LOC_Os12g30540 – ubiquitinyl hydrolase 1 in Oryza sativa

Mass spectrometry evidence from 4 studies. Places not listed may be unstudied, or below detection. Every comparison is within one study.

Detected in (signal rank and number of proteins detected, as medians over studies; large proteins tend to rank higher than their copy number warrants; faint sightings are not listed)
cultured cells — rank 76 of 1900 (1 study)
anther — rank 430 of 1700 (1 study)
leaf — rank 1000 of 5400 (2 studies, 980 to 1100)
seed — rank 1100 of 6000 (1 study)
leaf (Oryza sativa with Magnaporthe oryzae) — rank 760 of 2300 (1 study)